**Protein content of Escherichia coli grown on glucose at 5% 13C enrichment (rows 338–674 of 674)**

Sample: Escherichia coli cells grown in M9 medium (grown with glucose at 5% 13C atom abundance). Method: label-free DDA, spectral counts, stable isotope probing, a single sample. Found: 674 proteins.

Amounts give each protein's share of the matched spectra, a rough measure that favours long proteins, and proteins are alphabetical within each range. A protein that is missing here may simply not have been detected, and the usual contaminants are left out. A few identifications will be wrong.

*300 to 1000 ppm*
A0A0H3JCW0 (Acidic protein suppresses mutants lacking function of protein export); A0AAN1ALU9 (Delta-aminolevulinic acid dehydratase); aceB (Malate synthase) [Q8X609]; ackA (Acetate kinase) [P0A6A5]; acpP (Acyl carrier protein) [P0A6B0]; acrA (Multidrug efflux pump subunit AcrA) [P0AE07]; acrB_1 (Efflux pump membrane transporter) [Q8XD55]; agp (Glucose-1-phosphatase) [Q8XBZ6]; aldB (Aldehyde dehydrogenase B (Lactaldehyde dehydrogenase)) [A0A0H3JHL6]; amn (AMP nucleosidase) [P0AE13]; amyA (Cytoplasmic alpha-amylase) [A0A0H3JG42]; arcA (Aerobic respiration control protein ArcA) [P0A9Q3]; argC (N-acetyl-gamma-glutamyl-phosphate reductase) [Q8X732]; argE (Acetylornithine deacetylase) [Q8X742]; aroB (3-dehydroquinate synthase) [Q8X824]; aroD (3-dehydroquinate dehydratase) [Q8X5X7]; asnC (Regulatory protein AsnC) [P0ACI8].
atpG (ATP synthase gamma chain) [P0ABA8]; AU473_04760 (RNA-binding transcriptional accessory protein) [A0AAN1E1N8]; AU473_06195 (Glutathione-dependent reductase) [A0AAN1AER6]; AU473_09420 (Ancillary SecYEG translocon subunit) [A0AAN1E2Q6]; AU473_17440 (RNA helicase) [A0AAN1AJB2]; avtA (Valine-pyruvate aminotransferase) [Q8XDL1]; baeR (Transcriptional regulatory protein BaeR) [A0A0H3JLN7]; bamB (Outer membrane protein assembly factor BamB) [Q8XAA9]; bamD (Outer membrane protein assembly factor BamD) [P0AC04]; bglX (Periplasmic beta-glucosidase) [A0A6P3CSH9]; cfa (Cyclopropane-fatty-acyl-phospholipid synthase) [Q8X623]; clpP (ATP-dependent Clp protease proteolytic subunit) [P0A6G9]; corC (Magnesium and cobalt efflux protein CorC) [P0AE80]; cpxA (Sensor protein CpxA) [P0AE84]; cpxR (Transcriptional regulatory protein CpxR) [P0AE89]; cspE (Cold shock-like protein CspE) [P0A974]; cydA (Cytochrome d terminal oxidase, polypeptide subunit I) [A0A0H3JGI9].
cyoB (Cytochrome bo(3) ubiquinol oxidase subunit 1) [P0ABJ0]; cysB (HTH-type transcriptional regulator CysB) [P0A9F5]; cysD (Sulfate adenylyltransferase subunit 2) [Q8X7X4]; cysH (Phosphoadenosine 5'-phosphosulfate reductase) [Q8X7U3]; cysM (Cysteine synthase) [Q8XBK6]; dacA (D-alanyl-D-alanine carboxypeptidase DacA) [P0AEB4]; dacC (serine-type D-Ala-D-Ala carboxypeptidase) [Q8X6U3]; dadA (D-amino acid dehydrogenase) [P0A6J7]; dadX (Alanine racemase, catabolic) [Q8X4I9]; damX (Cell division protein DamX) [Q8X826]; dapB (4-hydroxy-tetrahydrodipicolinate reductase) [P58209]; dcd (dCTP deaminase) [P63902]; dcp (Dipeptidyl carboxypeptidase) [Q8XB30]; dcyD (D-cysteine desulfhydrase) [Q8XBC7]; ddlA (D-alanine--D-alanine ligase A) [P0A6J9]; ddlB (D-alanine--D-alanine ligase B) [Q8X9Y6]; deaD (ATP-dependent RNA helicase DeaD) [Q8XA87].
def (Peptide deformylase) [P0A6K5]; degQ (peptidase Do) [Q8X9F1]; deoA (Thymidine phosphorylase) [Q8XB35]; deoC (Deoxyribose-phosphate aldolase) [Q8XB36]; dfp (Coenzyme A biosynthesis bifunctional protein CoaBC) [A0A0H3JQA3]; dksA (RNA polymerase-binding transcription factor DksA) [P0ABS3]; dmlA (D-malate dehydrogenase (decarboxylating)) [Q8XDS4]; dnaB (Replicative DNA helicase DnaB) [Q8X5V3]; dolP (Outer membrane lipoprotein DolP) [P64598]; elaB (Protein ElaB) [P0AEH7]; engB (Probable GTP-binding protein EngB) [Q8X8H0]; entA (2,3-dihydro-2,3-dihydroxybenzoate dehydrogenase) [Q8X528]; fabF (3-oxoacyl-[acyl-carrier-protein] synthase 2) [P0AAI7]; fabH (Beta-ketoacyl-[acyl-carrier-protein] synthase III) [P0A6R2]; fabY (Probable acyltransferase FabY) [P0ADQ4]; fbp (Fructose-1,6-bisphosphatase class 1) [Q8XCF0]; feoB (Fe(2+) transporter FeoB) [Q8XED4].
fiu (Catecholate siderophore receptor Fiu) [Q8X7W7]; fkpA (FKBP-type peptidyl-prolyl cis-trans isomerase FkpA) [P65765]; fldA (Flavodoxin 1) [P61951]; fmt (Methionyl-tRNA formyltransferase) [Q8X8F1]; folD (Bifunctional protein FolD) [Q8XCT6]; fre (NAD(P)H-flavin reductase) [P0AEN3]; frmA (S-(hydroxymethyl)glutathione dehydrogenase) [Q8X5J4]; frr (Ribosome-recycling factor) [P0A807]; frsA (Esterase FrsA) [Q8X7N7]; fruA (PTS system fructose-specific IIBC component) [Q8XE91]; fruB (Multiphosphoryl transfer protein) [P69812]; ftsA (Cell division protein FtsA) [P0ABH2]; ftsN (Cell division protein FtsN) [A0A5Q2EME8]; ftsY (Signal recognition particle receptor FtsY) [Q8X6R2]; fumA (Fumarate hydratase class I, aerobic) [Q8X4P8]; fumC (Fumarate hydratase class II) [Q8X769]; galF (UTP--glucose-1-phosphate uridylyltransferase) [P0AAB7].
galM (Aldose 1-epimerase) [Q8X944]; galU (UTP--glucose-1-phosphate uridylyltransferase) [P0AEP5]; gcvP (Glycine dehydrogenase (decarboxylating)) [Q8XD33]; glgA (Glycogen synthase) [P0A6V0]; glk (Glucokinase) [P0A6V9]; glmU (Bifunctional protein GlmU) [P0ACC8]; glnB (Nitrogen regulatory protein P-II 1) [P0A9Z3]; glnH (Glutamine-binding periplasmic protein) [P0AEQ5]; glpX (Fructose-1,6-bisphosphatase) [Q8X7A1]; glyQ (Glycine--tRNA ligase alpha subunit) [P67026]; gor (Glutathione reductase) [A0A0H3JIZ9]; gpmB (Probable phosphoglycerate mutase GpmB) [P0A7A3]; gpr (L-glyceraldehyde 3-phosphate reductase) [Q8X529]; grcA (Autonomous glycyl radical cofactor) [P68067]; grpE (Protein GrpE) [Q7ABI1]; grxD (Glutaredoxin 4) [P0AC71]; gshA (Glutamate--cysteine ligase) [Q8X900].
gshB (Glutathione synthetase) [P58578]; gsiB (Glutathione-binding protein GsiB) [Q8X6V9]; gstA (Glutathione S-transferase GstA) [P0A9D3]; hemE (Uroporphyrinogen decarboxylase) [Q8X6X5]; hemL (Glutamate-1-semialdehyde 2,1-aminomutase) [Q8X4V5]; hemX (Uroporphyrinogen III methyltransferase) [Q8XAP7]; hemY (Protein HemY) [P0ACB9]; hflC (Modulator of FtsH protease HflC) [P0ABC5]; hflK (Protein HflK) [P0ABC8]; hisA (1-(5-phosphoribosyl)-5-[(5-phosphoribosylamino)methylideneamino] imidazole-4-carboxamide isomerase) [Q9S5G4]; hisI (Histidine biosynthesis bifunctional protein HisIE) [Q9S5G3]; hisJ (Histidine-binding periplasmic protein) [P0AEU2]; hpt (Hypoxanthine phosphoribosyltransferase) [A0A0H3JFB2]; hslO (33 kDa chaperonin) [P0A6Y7]; hupB (DNA-binding protein HU-beta) [P0ACF6]; ihfA (Integration host factor subunit alpha) [P0A6X9]; ihfB (Integration host factor subunit beta) [P0A6Y3].
ilvA (L-threonine dehydratase) [Q8X467]; ilvE (Branched-chain-amino-acid aminotransferase) [P0AB82]; ilvI (Acetolactate synthase) [Q8X9Z6]; iscR (HTH-type transcriptional regulator IscR) [P0AGL0]; ispG (4-hydroxy-3-methylbut-2-en-1-yl diphosphate synthase (flavodoxin)) [P62622]; ivy (Inhibitor of vertebrate lysozyme) [P0AD60]; kdsB (3-deoxy-manno-octulosonate cytidylyltransferase) [Q8XDG6]; ldtA (L,D-transpeptidase linking Lpp to murein) [Q8X8V1]; leuD (3-isopropylmalate dehydratase small subunit) [Q8XA01]; livG (High-affinity branched-chain amino acid transport ATP-binding protein LivG) [P0A9S8]; livK (Leucine transporter subunit) [Q8X6S7]; lptB (Lipopolysaccharide export system ATP-binding protein LptB) [P0A9V3]; lpxA (Acyl-[acyl-carrier-protein]--UDP-N-acetylglucosamine O-acyltransferase) [Q8X8X8]; lpxC (UDP-3-O-acyl-N-acetylglucosamine deacetylase) [P0A727]; lysC (Aspartokinase) [Q8X5Y1]; lysU (Lysine--tRNA ligase, heat inducible) [P0A8N6]; maeA (NAD-dependent malic enzyme) [Q8XAS9].
manA (Mannose-6-phosphate isomerase) [Q8X677]; manZ (PTS system mannose-specific EIID component) [P69807]; maoP (Macrodomain Ori protein) [P0ADN4]; map (Methionine aminopeptidase) [P0AE20]; mdoH (Glucans biosynthesis glucosyltransferase H) [P62518]; mdtE (Multidrug resistance protein MdtE) [Q8X4L0]; metAS (Homoserine O-succinyltransferase) [Q8X610]; metB (Cystathionine gamma-synthase) [Q8X768]; metF (Methylenetetrahydrofolate reductase) [Q8X766]; metL (Bifunctional aspartokinase/homoserine dehydrogenase) [Q8X767]; minD (Septum site-determining protein MinD) [P0AEZ5]; mlaA (Phospholipid-binding lipoprotein) [Q7DBB0]; mnmE (tRNA modification GTPase MnmE) [Q8XB41]; moaB (Molybdenum cofactor biosynthesis protein B) [P0AF00]; moaC (Cyclic pyranopterin monophosphate synthase) [P0A740]; mog (Molybdopterin adenylyltransferase) [P0AF04]; mscL (Large-conductance mechanosensitive channel) [P0A743].
mscS (Small-conductance mechanosensitive channel) [P0C0S2]; msrA (Peptide methionine sulfoxide reductase MsrA) [Q8XCG3]; msrC (Free methionine-(R)-sulfoxide reductase) [A0A0H3JFV7]; mtlD (Mannitol-1-phosphate 5-dehydrogenase) [Q8XDG9]; murC (UDP-N-acetylmuramate--L-alanine ligase) [P65471]; nadR (Trifunctional NAD biosynthesis/regulator protein NadR) [A0A0H3JN20]; nagA (N-acetylglucosamine-6-phosphate deacetylase) [P0AF19]; nagB (Glucosamine-6-phosphate deaminase) [P0A760]; narL (Nitrate/nitrite response regulator protein NarL) [P0AF30]; ndk (Nucleoside diphosphate kinase) [P0A764]; nfsA (Oxygen-insensitive NADPH nitroreductase) [Q8X6S1]; nfsB (Oxygen-insensitive NAD(P)H nitroreductase) [Q8XBX3]; nlpA (Lipoprotein 28) [Q8XC50]; nrdB (Ribonucleoside-diphosphate reductase 1 subunit beta) [P69925]; nrdF (Ribonucleoside-diphosphate reductase subunit beta) [Q8X916]; nuoC (NADH-quinone oxidoreductase subunit C/D) [Q8XCW9]; nuoG (NADH-quinone oxidoreductase subunit G) [Q8XCX2].
nupC (Nucleoside permease) [A0A0H3JHB8]; nusB (Transcription antitermination protein NusB) [P0A782]; nusG (Transcription termination/antitermination protein NusG) [P0AFG1]; oppA (Periplasmic oligopeptide-binding protein OppA) [A0A0H3JE39]; orn (Oligoribonuclease) [Q8XDP0]; otsB (Trehalose 6-phosphate phosphatase) [Q8XCE6]; oxyR (Hydrogen peroxide-inducible genes activator) [P0ACQ6]; panB (3-methyl-2-oxobutanoate hydroxymethyltransferase) [Q8X929]; panC (Pantothenate synthetase) [Q8X930]; parE (DNA topoisomerase 4 subunit B) [A0AAN1E221]; pckA (Phosphoenolpyruvate carboxykinase (ATP)) [Q8X733]; pdxB (Erythronate-4-phosphate dehydrogenase) [Q8XCR0]; pdxH (Pyridoxine/pyridoxamine 5'-phosphate oxidase) [Q8X647]; pdxJ (Pyridoxine 5'-phosphate synthase) [P0A795]; pdxK (Pyridoxine/pyridoxal/pyridoxamine kinase) [Q8XBL0]; pepB (Peptidase B) [P58473]; pepP (Xaa-Pro aminopeptidase) [Q8XD29].
pepT (Peptidase T) [P65804]; pflA (Pyruvate formate-lyase 1-activating enzyme) [P0A9N6]; pfo (Pyruvate-flavodoxin oxidoreductase) [A0A0H3JDU8]; plsB (Glycerol-3-phosphate acyltransferase) [P58130]; pncB (Nicotinate phosphoribosyltransferase) [Q8XDE8]; pntA (NAD(P) transhydrogenase subunit alpha) [Q8X774]; pntB (NAD(P) transhydrogenase subunit beta) [P0AB69]; potA (Spermidine/putrescine import ATP-binding protein PotA) [P69876]; potD (Putrescine-binding periplasmic protein) [Q8X8D9]; ppsA (Phosphoenolpyruvate synthase) [Q8XEC4]; prc (Tail-specific protease) [Q8XCM5]; prfC (Peptide chain release factor 3) [P0A7I6]; prmA (Ribosomal protein L11 methyltransferase) [P0A8T3]; proC (Pyrroline-5-carboxylate reductase) [A0A6M7H3L6]; proP (Proline/betaine transporter) [P0C0L8]; psd (Phosphatidylserine decarboxylase proenzyme) [P0A8K3]; pspA (Phage shock protein A) [P0AFM7].
pssA (Phosphatidylserine synthase phospholipid synthesis) [A0A0H3JHK2]; pstB (Phosphate import ATP-binding protein PstB) [P0AAH2]; pstS (Phosphate-binding protein PstS) [Q8XB03]; ptsG (PTS system glucose-specific EIICB component) [P69788]; ptsP (Phosphoenolpyruvate-dependent phosphotransferase system) [Q8X6K3]; purE (N5-carboxyaminoimidazole ribonucleotide mutase) [P0AG19]; purF (Amidophosphoribosyltransferase) [Q8XCR6]; purK (N5-carboxyaminoimidazole ribonucleotide synthase) [Q8XCV4]; purM (Phosphoribosylformylglycinamidine cyclo-ligase) [Q8XAC5]; purU (Formyltetrahydrofolate deformylase) [Q8XDC4]; pyrD (Dihydroorotate dehydrogenase (quinone)) [P0A7E2]; pyrH (Uridylate kinase) [P0A7F1]; pyrI (Aspartate carbamoyltransferase regulatory chain) [P0A7F5]; qorA (NADPH:quinone reductase) [Q8X5V4]; queF (NADPH-dependent 7-cyano-7-deazaguanine reductase) [Q8X6S9]; rbsB (Ribose import binding protein RbsB) [Q8XAW6]; rdgC (Recombination-associated protein RdgC) [Q8XEA1].
ribA (GTP cyclohydrolase-2) [P0A7I8]; ribD (Riboflavin biosynthesis protein RibD) [Q8XE88]; ribH (6,7-dimethyl-8-ribityllumazine synthase) [P61717]; rng (Ribonuclease G) [P0A9J2]; rpiA (Ribose-5-phosphate isomerase A) [P0A7Z2]; rplM (Large ribosomal subunit protein uL13) [P0AA12]; rplP (Large ribosomal subunit protein uL16) [P0ADY9]; rplU (Large ribosomal subunit protein bL21) [P0AG49]; rpmB (Large ribosomal subunit protein bL28) [P0A7M4]; rpmC (Large ribosomal subunit protein uL29) [P0A7M8]; rpoZ (DNA-directed RNA polymerase subunit omega) [P0A802]; rpsK (Small ribosomal subunit protein uS11) [P0A7S1]; rpsU (Small ribosomal subunit protein bS21) [P68681]; rraA (Regulator of ribonuclease activity A) [P0A8R2]; rsmA (Ribosomal RNA small subunit methyltransferase A) [Q8XA14]; rsmB (Ribosomal RNA small subunit methyltransferase B) [Q8XEE5]; rsmH (Ribosomal RNA small subunit methyltransferase H) [P60391].
rstA (Response transcriptional regulatory protein (RstB sensor)) [A0A0H3JHI1]; rsuA (Ribosomal small subunit pseudouridine synthase A) [P0AA45]; sdhB (Succinate dehydrogenase iron-sulfur subunit) [Q8X9A8]; secB (Protein-export protein SecB) [P0AG88]; secD (Protein translocase subunit SecD) [P0AG91]; selA (L-seryl-tRNA(Sec) selenium transferase) [P0A822]; selD (Selenide, water dikinase) [P66794]; seqA (Negative modulator of initiation of replication) [Q8X9G7]; shiA (Transport protein, shikimate) [Q8X4U5]; slp (Outer membrane protein induced after carbon starvation) [A0A0H3JL10]; slt (Soluble lytic murein transglycosylase) [P0AGC4]; sohB (Peptidase) [Q8X7C4]; speA (Biosynthetic arginine decarboxylase) [Q8XCX9]; speB (Agmatinase) [P60652]; srkA (Stress response kinase A) [Q8X8H9]; srmB (ATP-dependent RNA helicase SrmB) [A0AAN1AEU4]; sseA (3-mercaptopyruvate sulfurtransferase) [P58388].
sspA (Stringent starvation protein A) [P0ACA5]; sstT (Serine/threonine transporter SstT) [P0AGE5]; stpA (DNA-binding protein StpA) [P0ACG2]; sufS (Cysteine desulfurase) [Q7ADI4]; suhB (Nus factor SuhB) [P0ADG6]; surA (Chaperone SurA) [P0ABZ8]; tdh (L-threonine 3-dehydrogenase) [Q8XEJ1]; tldD (Metalloprotease TldD) [Q8X9D7]; tmaR (Pole-localizer protein TmaR) [P0A8M8]; tmk (Thymidylate kinase) [Q8X8H6]; tolQ (Tol-Pal system protein TolQ) [P0ABV0]; treF (Cytoplasmic trehalase) [P62602]; trmJ (tRNA (cytidine/uridine-2'-O-)-methyltransferase TrmJ) [Q8XA83]; ubiE (Ubiquinone/menaquinone biosynthesis C-methyltransferase UbiE) [P0A888]; ubiK (Ubiquinone biosynthesis accessory factor UbiK) [Q8XBN0]; upp (Uracil phosphoribosyltransferase) [P0A8F2]; ushA (UDP-sugar hydrolase) [Q8XD35].
uspE (Universal stress protein E) [P0AAC2]; uspF (Universal stress protein F) [P0A4P7]; uvrB (UvrABC system protein B) [P0A8F9]; xthA (Exodeoxyribonuclease III) [Q8XDY5]; yaeH (UPF0325 protein YaeH) [P62769]; yajC (Sec translocon accessory complex subunit YajC) [P0ADZ9]; ybbN (Thioredoxin-like protein) [A0A0H3JCF7]; ybeD (UPF0250 protein YbeD) [P0A8J6]; ybgI (GTP cyclohydrolase 1 type 2 homolog) [P0AFP8]; ybgK (Carboxylase) [Q8X9D0]; ybiB (Glycosyl transferase) [Q8X7X6]; ybjP (Enzyme) [Q8X6N7]; ycaC (Isochorismatase-like domain-containing protein) [Q8XEB8]; yccJ (Uncharacterized protein YccJ) [P0AB16]; yceF (7-methyl-GTP pyrophosphatase) [P58626]; ycfP (UPF0227 protein YcfP) [P0A8E3]; ycgC (phosphoenolpyruvate--glycerone phosphotransferase) [A0A0H3JIM0].
yciE_2 (Ferritin-like domain-containing protein) [Q7DBI3]; yciT (Global regulator of transcription) [Q8X7D3]; ydcF (DUF218 domain-containing protein) [Q8X9T9]; ydcL (Uncharacterized lipoprotein YdcL) [P64452]; ydfG (NADP-dependent 3-hydroxy acid dehydrogenase YdfG) [Q8X505]; ydhR (Putative monooxygenase YdhR) [Q8X620]; ydjA (Putative NAD(P)H nitroreductase YdjA) [P0ACY2]; ydjN (Transporter) [Q8XE15]; yebC (Probable transcriptional regulatory protein YebC) [P67176]; yedD (Lipoprotein) [Q8XBB5]; yedP (Mannosyl-3-phosphoglycerate phosphatase) [Q8XB99]; yeeN (Probable transcriptional regulatory protein YeeN) [Q8X8V5]; yegQ (tRNA hydroxylation protein P) [Q8X7H9]; yfiA (Ribosome-associated factor Y) [P0AD51]; yggE (Uncharacterized protein YggE) [P0ADS7]; yggG (Peptidase M48 domain-containing protein) [A0A0H3JK73]; yggL (DUF469 domain-containing protein) [A0A0H3JK82].
yggX (Probable Fe(2+)-trafficking protein) [P0A8P4]; yghA (Uncharacterized oxidoreductase YghA) [P0AG85]; ygiF (Inorganic triphosphatase) [Q8XBM2]; ygiM (Uncharacterized protein YgiM) [P0ADU0]; ygiN (Probable quinol monooxygenase YgiN) [P0ADU3]; yhaJ (HTH-type transcriptional regulator YhaJ) [P67661]; yhbL (Glyoxalase) [A0A0H3JI26]; yhbY (RNA-binding protein YhbY) [P0AGK6]; yheS (Probable ATP-binding protein YheS) [P63390]; yhhW (Quercetin 2,3-dioxygenase) [P58116]; yhhX (Oxidoreductase) [Q8X6V5]; yhjJ (Periplasmic M16 family chaperone) [Q8X5M3]; yiaF (Uncharacterized protein YiaF) [P0ADK2]; yibF (Uncharacterized GST-like protein YibF) [Q8XDI6]; yiiM (MOSC domain-containing protein) [A0A0H3JR15]; yjbJ (UPF0337 protein YjbJ) [P68207]; yjbR (Uncharacterized protein YjbR) [P0AF51].
yjdC (HTH tetR-type domain-containing protein) [A0A0H3JKB1]; yjdM (Protein YjdM) [P0AFJ3]; yjgB (alcohol dehydrogenase (NADP(+))) [A0A0H3JIU4]; yjgF (Uncharacterized protein) [Q8XCD0]; ymdB (O-acetyl-ADP-ribose deacetylase) [P0A8D8]; yncB (Oxidoreductase) [A0A0H3JDY1]; ynhC (SUF system FeS cluster assembly SufBD core domain-containing protein) [A0A9Q7ECM4]; ynhE (Uncharacterized protein) [Q8X5Z1]; ypfJ (Uncharacterized protein YpfJ) [P64431]; yqhD (Aldehyde reductase) [Q8XBT8]; yqjH (Siderophore interacting protein) [Q8XAN3]; Z3719 (NADP-dependent malic enzyme) [Q8XBF4]; Z4343 (Glutathione S-transferase) [A0A0H3JKB0]; zapG (Z-ring associated protein G) [P0ADW5].